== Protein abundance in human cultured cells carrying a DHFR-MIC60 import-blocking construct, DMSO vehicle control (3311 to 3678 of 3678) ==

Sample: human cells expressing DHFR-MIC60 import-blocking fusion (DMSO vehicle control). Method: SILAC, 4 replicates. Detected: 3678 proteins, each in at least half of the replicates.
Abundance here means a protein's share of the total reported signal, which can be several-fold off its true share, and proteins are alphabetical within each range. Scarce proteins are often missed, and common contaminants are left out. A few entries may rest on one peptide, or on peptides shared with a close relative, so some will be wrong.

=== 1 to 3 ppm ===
Gene name	Name
ABCA2	ATP-binding cassette sub-family A member 2
ACOT8	Acyl-coenzyme A thioesterase 8
ACTN3	Alpha-actinin-3
AHCY	Adenosylhomocysteinase
AHCYL1	S-adenosylhomocysteine hydrolase-like protein 1
AK3	GTP:AMP phosphotransferase AK3, mitochondrial
ALAS1	5-aminolevulinate synthase, non-specific, mitochondrial
ALKBH5	RNA demethylase ALKBH5
ANAPC5	Anaphase-promoting complex subunit 5
ANKH	Mineralization regulator ANKH
ANKS1A	Ankyrin repeat and SAM domain-containing protein 1A
ARHGAP29	Rho GTPase-activating protein 29
ARMH3	Armadillo-like helical domain-containing protein 3
ATP1A3	Sodium/potassium-transporting ATPase subunit alpha-3
ATP9B	Probable phospholipid-transporting ATPase IIB
AUH	Methylglutaconyl-CoA hydratase, mitochondrial
B3GLCT	Beta-1,3-glucosyltransferase
B4GALT3	Beta-1,4-galactosyltransferase 3
BAZ1A	Bromodomain adjacent to zinc finger domain protein 1A
BCAR1	Breast cancer anti-estrogen resistance protein 1
BCAR3	Breast cancer anti-estrogen resistance protein 3
BLM	RecQ-like DNA helicase BLM
BLTP1	Bridge-like lipid transfer protein family member 1
BOD1L1	Biorientation of chromosomes in cell division protein 1-like 1
CAMK2G	Calcium/calmodulin-dependent protein kinase type II subunit gamma
CAMSAP1	Calmodulin-regulated spectrin-associated protein 1
CAP2	Adenylyl cyclase-associated protein 2
CAPN7	Calpain-7
CCNK	Cyclin-K
CCNY	Cyclin-Y
CD70	CD70 antigen
CDC37	Hsp90 co-chaperone Cdc37
CDCA3	Cell division cycle-associated protein 3
CDK12	Cyclin-dependent kinase 12
CDK13	Cyclin-dependent kinase 13
CEP192	Centrosomal protein of 192 kDa
CEP350	Centrosome-associated protein 350
CEP72	Centrosomal protein of 72 kDa
CFL2	Cofilin-2
CHCHD2	Coiled-coil-helix-coiled-coil-helix domain-containing protein 2
CHD6	Chromodomain-helicase-DNA-binding protein 6
CHPF	Chondroitin sulfate synthase 2
CKAP2	Cytoskeleton-associated protein 2
CSNK1E	Casein kinase I isoform epsilon
CTNNB1	Catenin beta-1
CTTNBP2NL	CTTNBP2 N-terminal-like protein
CUL5	Cullin-5
DDX55	ATP-dependent RNA helicase DDX55
DDX59	Probable ATP-dependent RNA helicase DDX59
DOCK6	Dedicator of cytokinesis protein 6
DPAGT1	UDP-N-acetylglucosamine--dolichyl-phosphate N-acetylglucosaminephosphotransferase
DUS2	tRNA-dihydrouridine(20) synthase [NAD(P)+]-like
ECHDC3	Enoyl-CoA hydratase domain-containing protein 3, mitochondrial
EED	Polycomb protein EED
EIF2D	Eukaryotic translation initiation factor 2D
EIF4E2	Eukaryotic translation initiation factor 4E type 2
ELOA	Elongin-A
EP400	E1A-binding protein p400
EPB41L4B	Band 4.1-like protein 4B
EPHB2	Ephrin type-B receptor 2
EPS15	Epidermal growth factor receptor substrate 15
EPS8L2	Epidermal growth factor receptor kinase substrate 8-like protein 2
ERCC6L	DNA excision repair protein ERCC-6-like
EXOC1	Exocyst complex component 1
FAM83D	Protein FAM83D
FKBP5	Peptidyl-prolyl cis-trans isomerase FKBP5
FLAD1	FAD synthase
GAN	Gigaxonin
GATD1	Glutamine amidotransferase-like class 1 domain-containing protein 1
GEMIN2	Gem-associated protein 2
GGA2	ADP-ribosylation factor-binding protein GGA2
GJC1	Gap junction gamma-1 protein
GNPNAT1	Glucosamine 6-phosphate N-acetyltransferase
GPR107	Protein GPR107
GRK6	G protein-coupled receptor kinase 6
GTF3C2	General transcription factor 3C polypeptide 2
GTF3C4	General transcription factor 3C polypeptide 4
H3-3A	Histone H3.3
HAGH	Hydroxyacylglutathione hydrolase, mitochondrial
HEATR5A	HEAT repeat-containing protein 5A
HNRNPH2	Heterogeneous nuclear ribonucleoprotein H2
HOOK3	Protein Hook homolog 3
HPS5	BLOC-2 complex member HPS5
ICAM5	Intercellular adhesion molecule 5
IGBP1	Immunoglobulin-binding protein 1
INTS4	Integrator complex subunit 4
IQGAP2	Ras GTPase-activating-like protein IQGAP2
ISOC2	Isochorismatase domain-containing protein 2
ITCH	E3 ubiquitin-protein ligase Itchy homolog
ITPA	Inosine triphosphate pyrophosphatase
KANK1	KN motif and ankyrin repeat domain-containing protein 1
KIF15	Kinesin-like protein KIF15
KIF1B	Kinesin-like protein KIF1B
KIFC1	Kinesin-like protein KIFC1
KXD1	KxDL motif-containing protein 1
LAMA3	Laminin subunit alpha-3
LAMTOR2	Ragulator complex protein LAMTOR2
LAPTM4A	Lysosomal-associated transmembrane protein 4A
LEMD3	Inner nuclear membrane protein Man1
LMTK2	Serine/threonine-protein kinase LMTK2
LRSAM1	E3 ubiquitin-protein ligase LRSAM1
MAN2A2	Alpha-mannosidase 2x
MAPRE3	Microtubule-associated protein RP/EB family member 3
MBOAT2	Membrane-bound glycerophospholipid O-acyltransferase 2
MCM3AP	Germinal-center associated nuclear protein
MDN1	Midasin
MED1	Mediator of RNA polymerase II transcription subunit 1
MMP15	Matrix metalloproteinase-15
MOCOS	Molybdenum cofactor sulfurase
MORF4L1	Mortality factor 4-like protein 1
MRS2	Magnesium transporter MRS2 homolog, mitochondrial
MSRB3	Methionine-R-sulfoxide reductase B3
MT-ND5	NADH-ubiquinone oxidoreductase chain 5
MTNAP1	Mitochondrial nucleoid-associated protein 1
NCDN	Neurochondrin
NDC80	Kinetochore protein NDC80 homolog
NEDD1	Protein NEDD1
NOC3L	Nucleolar complex protein 3 homolog
NOP9	Nucleolar protein 9
NSFL1C	NSFL1 cofactor p47
NUDCD3	NudC domain-containing protein 3
OGFOD1	Prolyl 3-hydroxylase OGFOD1
PBRM1	Protein polybromo-1
PCDH7	Protocadherin-7
PEG10	Retrotransposon-derived protein PEG10
PFDN5	Prefoldin subunit 5
PHACTR4	Phosphatase and actin regulator 4
PHLDB2	Pleckstrin homology-like domain family B member 2
PIGA	Phosphatidylinositol N-acetylglucosaminyltransferase subunit A
PITPNB	Phosphatidylinositol transfer protein beta isoform
PLCL2	Inactive phospholipase C-like protein 2
PLD1	Phospholipase D1
PLEKHG3	Pleckstrin homology domain-containing family G member 3
PLXNA2	Plexin-A2
PNPLA4	Patatin-like phospholipase domain-containing protein 4
POLE	DNA polymerase epsilon catalytic subunit A
POLR2C	DNA-directed RNA polymerase II subunit RPB3
POU2F1	POU domain, class 2, transcription factor 1
PPIG	Peptidyl-prolyl cis-trans isomerase G
PPP6C	Serine/threonine-protein phosphatase 6 catalytic subunit
PRCC	Proline-rich protein PRCC
PSENEN	Gamma-secretase subunit PEN-2
PSMB7	Proteasome subunit beta type-7
PSMD4	26S proteasome non-ATPase regulatory subunit 4
PSME4	Proteasome activator complex subunit 4
PTMS	Parathymosin
PTPN12	Tyrosine-protein phosphatase non-receptor type 12
PURB	Transcriptional regulator protein Pur-beta
PWP1	Periodic tryptophan protein 1 homolog
QRSL1	Glutamyl-tRNA(Gln) amidotransferase subunit A, mitochondrial
RAB11FIP1	Rab11 family-interacting protein 1
RAB2B	Ras-related protein Rab-2B
RAB30	Ras-related protein Rab-30
RALGAPB	Ral GTPase-activating protein subunit beta
RBBP5	Retinoblastoma-binding protein 5
RBM6	RNA-binding protein 6
RBMXL1	RNA binding motif protein, X-linked-like-1
RIDA	2-iminobutanoate/2-iminopropanoate deaminase
RNF170	E3 ubiquitin-protein ligase RNF170
RNF20	E3 ubiquitin-protein ligase BRE1A
RPS6KA3	Ribosomal protein S6 kinase alpha-3
RRP1B	Ribosomal RNA processing protein 1 homolog B
RSF1	Remodeling and spacing factor 1
RSU1	Ras suppressor protein 1
SAAL1	Protein SAAL1
SBF1	Myotubularin-related protein 5
SCAF11	Protein SCAF11
SCML2	Sex comb on midleg-like protein 2
SCYL3	Protein-associating with the carboxyl-terminal domain of ezrin
SEC61G	Protein transport protein Sec61 subunit gamma
SELENOO	Protein adenylyltransferase SelO, mitochondrial
SETD3	Actin-histidine N-methyltransferase
SFSWAP	Splicing factor, suppressor of white-apricot homolog
SHOC2	Leucine-rich repeat protein SHOC-2
SIAE	Sialate O-acetylesterase
SIN3A	Paired amphipathic helix protein Sin3a
SIPA1L3	Signal-induced proliferation-associated 1-like protein 3
SIRT3	NAD-dependent protein deacetylase sirtuin-3, mitochondrial
SLC25A40	Mitochondrial glutathione transporter SLC25A40
SLC38A9	Neutral amino acid transporter 9
SLC39A11	Zinc transporter ZIP11
SLC43A1	Large neutral amino acids transporter small subunit 3
SMAP1	Stromal membrane-associated protein 1
SMARCD1	SWI/SNF-related matrix-associated actin-dependent regulator of chromatin subfamily D member 1
SNAPIN	SNARE-associated protein Snapin
SNX17	Sorting nexin-17
SPAST	Spastin
SRGN	Serglycin
STRN	Striatin
SYNM	Synemin
SYPL2	Synaptophysin-like protein 2
TANGO6	Transport and Golgi organization protein 6 homolog
TAOK2	Serine/threonine-protein kinase TAO2
TAPT1	Transmembrane anterior posterior transformation protein 1 homolog
TBC1D10A	TBC1 domain family member 10A
TDRD3	Tudor domain-containing protein 3
TERF2IP	Telomeric repeat-binding factor 2-interacting protein 1
TIMELESS	Protein timeless homolog
TMEM135	Transmembrane protein 135
TMEM164	Transmembrane protein 164
TMEM59	Transmembrane protein 59
TNFAIP2	Tumor necrosis factor alpha-induced protein 2
TP53BP1	TP53-binding protein 1
TRAPPC12	Trafficking protein particle complex subunit 12
TRIM24	Transcription intermediary factor 1-alpha
TRIP4	Activating signal cointegrator 1
TRMT1L	tRNA (guanine(27)-N(2))-dimethyltransferase
TSC2	Tuberin
TSNAX	Translin-associated protein X
TTI2	TELO2-interacting protein 2
TUT4	Terminal uridylyltransferase 4
UBE4A	Ubiquitin conjugation factor E4 A
UNC93B1	Protein unc-93 homolog B1
UQCC1	Ubiquinol-cytochrome c reductase complex assembly factor 1
USP30	Ubiquitin carboxyl-terminal hydrolase 30
UTP3	Something about silencing protein 10
VAMP2	Vesicle-associated membrane protein 2
VASN	Vasorin
VCPIP1	Deubiquitinating protein VCPIP1
VIRMA	Protein virilizer homolog
VPS33B	Vacuolar protein sorting-associated protein 33B
VRK1	Serine/threonine-protein kinase VRK1
WDR75	WD repeat-containing protein 75
WDR81	WD repeat-containing protein 81
WIPF2	WAS/WASL-interacting protein family member 2
XAB2	Pre-mRNA-splicing factor SYF1
XYLT2	Xylosyltransferase 2
YLPM1	YLP motif-containing protein 1
YTHDF1	YTH domain-containing family protein 1
ZMYM4	Zinc finger MYM-type protein 4
ZSWIM8	Zinc finger SWIM domain-containing protein 8
ZZEF1	Zinc finger ZZ-type and EF-hand domain-containing protein 1

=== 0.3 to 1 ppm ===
Symbol	Name
ABL1	Tyrosine-protein kinase ABL1
AFF4	AF4/FMR2 family member 4
AGTPBP1	Cytosolic carboxypeptidase 1
AMPD2	AMP deaminase 2
AP1S1	AP-1 complex subunit sigma-1A
AP5B1	AP-5 complex subunit beta-1
ARHGEF12	Rho guanine nucleotide exchange factor 12
BPTF	Nucleosome-remodeling factor subunit BPTF
C2CD3	C2 domain-containing protein 3
CCDC22	Coiled-coil domain-containing protein 22
CD82	CD82 antigen
CENPF	Centromere protein F
CEP170B	Centrosomal protein of 170 kDa protein B
CHD1	Chromodomain-helicase-DNA-binding protein 1
CHD3	Chromodomain-helicase-DNA-binding protein 3
CHST3	Carbohydrate sulfotransferase 3
CLCN3	H(+)/Cl(-) exchange transporter 3
CLTCL1	Clathrin heavy chain 2
CMTR1	Cap-specific mRNA (nucleoside-2'-O-)-methyltransferase 1
COPS8	COP9 signalosome complex subunit 8
COQ8B	Atypical kinase COQ8B, mitochondrial
CUL7	Cullin-7
DAAM1	Disheveled-associated activator of morphogenesis 1
DDX52	Probable ATP-dependent RNA helicase DDX52
DHX34	Probable ATP-dependent RNA helicase DHX34
DISP1	Protein dispatched homolog 1
DNASE1L1	Deoxyribonuclease-1-like 1
DOCK8	Dedicator of cytokinesis protein 8
DTX3L	E3 ubiquitin-protein ligase DTX3L
EIF2B2	Translation initiation factor eIF2B subunit beta
FAM210B	Protein FAM210B, mitochondrial
FANCA	Fanconi anemia group A protein
FPGS	Folylpolyglutamate synthase, mitochondrial
GCFC2	Intron Large complex component GCFC2
GLRX5	Glutaredoxin-related protein 5, mitochondrial
GORASP1	Golgi reassembly-stacking protein 1
GPATCH8	G patch domain-containing protein 8
H3C1	Histone H3.1
HELZ2	3'-5' exoribonuclease HELZ2
HERC1	Probable E3 ubiquitin-protein ligase HERC1
HMCES	Abasic site processing protein HMCES
HSPA2	Heat shock-related 70 kDa protein 2
IRF2BP2	Interferon regulatory factor 2-binding protein 2
ITGA3	Integrin alpha-3
KIF13B	Kinesin-like protein KIF13B
KMT2A	Histone-lysine N-methyltransferase 2A
LRP4	Low-density lipoprotein receptor-related protein 4
LYAR	Cell growth-regulating nucleolar protein
MADD	MAP kinase-activating death domain protein
MCFD2	Multiple coagulation factor deficiency protein 2
METTL15	12S rRNA N(4)-cytidine methyltransferase METTL15
MFSD12	Major facilitator superfamily domain-containing protein 12
MOB4	MOB-like protein phocein
MORC2	ATPase MORC2
MPHOSPH9	M-phase phosphoprotein 9
MSH3	DNA mismatch repair protein Msh3
NAGLU	Alpha-N-acetylglucosaminidase
NCOA3	Nuclear receptor coactivator 3
NDUFAF6	NADH dehydrogenase (ubiquinone) complex I, assembly factor 6
NOL10	Nucleolar protein 10
ODF2	Outer dense fiber protein 2
OFD1	Centriole and centriolar satellite protein OFD1
ORMDL1	ORM1-like protein 1
ORMDL2	ORM1-like protein 2
PAXBP1	PAX3- and PAX7-binding protein 1
PAXIP1	PAX-interacting protein 1
PDE4DIP	Myomegalin
PDE8A	High affinity cAMP-specific and IBMX-insensitive 3',5'-cyclic phosphodiesterase 8A
PEAK1	Inactive tyrosine-protein kinase PEAK1
PELO	Protein pelota homolog
PIAS1	E3 SUMO-protein ligase PIAS1
PITPNM1	Membrane-associated phosphatidylinositol transfer protein 1
PKMYT1	Membrane-associated tyrosine- and threonine-specific cdc2-inhibitory kinase
PMS2	Mismatch repair endonuclease PMS2
POTEF	POTE ankyrin domain family member F
PSMD8	26S proteasome non-ATPase regulatory subunit 8
PTBP3	Polypyrimidine tract-binding protein 3
PTPRK	Receptor-type tyrosine-protein phosphatase kappa
PTPRM	Receptor-type tyrosine-protein phosphatase mu
RALGAPA1	Ral GTPase-activating protein subunit alpha-1
RAPGEF6	Rap guanine nucleotide exchange factor 6
RGPD1	RANBP2-like and GRIP domain-containing protein 1
RGPD8	RANBP2-like and GRIP domain-containing protein 8
RHOF	Rho-related GTP-binding protein RhoF
RRS1	Ribosome biogenesis regulatory protein homolog
SCPEP1	Retinoid-inducible serine carboxypeptidase
SLC39A9	Zinc transporter ZIP9
SLC52A2	Solute carrier family 52, riboflavin transporter, member 2
SLC7A2	Cationic amino acid transporter 2
SMARCC2	SWI/SNF complex subunit SMARCC2
SMG1	Serine/threonine-protein kinase SMG1
SSH2	Protein phosphatase Slingshot homolog 2
TAF2	Transcription initiation factor TFIID subunit 2
TBK1	Serine/threonine-protein kinase TBK1
TELO2	Telomere length regulation protein TEL2 homolog
TEX15	Testis-expressed protein 15
TMEM131L	Transmembrane protein 131-like
TOM1	Target of Myb1 membrane trafficking protein
TOMM20	Mitochondrial import receptor subunit TOM20 homolog
VBP1	Prefoldin subunit 3
VPS39	Vam6/Vps39-like protein
VPS8	Vacuolar protein sorting-associated protein 8 homolog
WDHD1	WD repeat and HMG-box DNA-binding protein 1
WDR62	WD repeat-containing protein 62

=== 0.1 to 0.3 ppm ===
Gene	Protein
ABHD11	sn-1-specific diacylglycerol lipase ABHD11
ARHGEF17	Rho guanine nucleotide exchange factor 17
ARRDC1	Arrestin domain-containing protein 1
BOP1	Ribosome biogenesis protein BOP1
CHST12	Carbohydrate sulfotransferase 12
DPY30	Protein dpy-30 homolog
GIT2	ARF GTPase-activating protein GIT2
GRAMD1A	Protein Aster-A
GSK3A	Glycogen synthase kinase-3 alpha
GSTM3	Glutathione S-transferase Mu 3
HOOK1	Protein Hook homolog 1
MAP2K4	Dual specificity mitogen-activated protein kinase kinase 4
MTMR2	Phosphatidylinositol-3,5-bisphosphate 3-phosphatase MTMR2
NBEAL1	Neurobeachin-like protein 1
NCOR1	Nuclear receptor corepressor 1
NDFIP1	NEDD4 family-interacting protein 1
NISCH	Nischarin
PCNX1	Pecanex-like protein 1
PDSS1	All trans-polyprenyl-diphosphate synthase PDSS1
PLXNA3	Plexin-A3
RHOC	Rho-related GTP-binding protein RhoC
RREB1	Ras-responsive element-binding protein 1
SMG7	Nonsense-mediated mRNA decay factor SMG7
SMG8	Nonsense-mediated mRNA decay factor SMG8
TASOR	Protein TASOR
TRIM14	Tripartite motif-containing protein 14
TTF1	Transcription termination factor 1

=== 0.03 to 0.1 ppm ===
Gene	Protein name
ARV1	Protein ARV1
NCKAP5L	Nck-associated protein 5-like
PLPP1	Phospholipid phosphatase 1
RAB11FIP5	Rab11 family-interacting protein 5
ZMYM3	Zinc finger MYM-type protein 3